Fecal short-chain fatty acids in wild-type female mice on high-fat versus low-fat diet

Female wild-type mice were fed a high-fat or a low-fat diet for 24 weeks, and fecal pellets were analysed for short-chain fatty acids by derivatization and targeted LC-MS/MS. Acetate, propionate and butyrate are made mainly by colonic bacteria fermenting dietary fibre and other carbohydrates, so their fecal levels reflect both diet and gut microbiota. These mice are the wild-type controls in a study of Pla2g10, a secreted phospholipase A2 that is abundant in the colonic epithelium.

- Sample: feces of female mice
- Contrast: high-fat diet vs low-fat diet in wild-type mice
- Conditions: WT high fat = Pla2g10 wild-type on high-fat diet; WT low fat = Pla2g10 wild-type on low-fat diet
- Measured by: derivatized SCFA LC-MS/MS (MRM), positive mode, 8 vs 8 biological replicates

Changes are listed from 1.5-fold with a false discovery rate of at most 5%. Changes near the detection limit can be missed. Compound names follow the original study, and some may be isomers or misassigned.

Of 3 compounds tested, none was higher and 3 lower in “WT high fat” than in “WT low fat”.

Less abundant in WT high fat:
Compound	Fold	Same direction in
Propionic acid	4.1×	8/8
Butyric acid	2.7×	8/8
Acetic acid	1.8×	8/8

Propionate, butyrate and acetate are all lower in feces on the high-fat diet, with propionate falling most. Purified high-fat and low-fat diets usually differ in carbohydrate and fibre content as well as fat, so the change reflects the whole diet and not fat alone.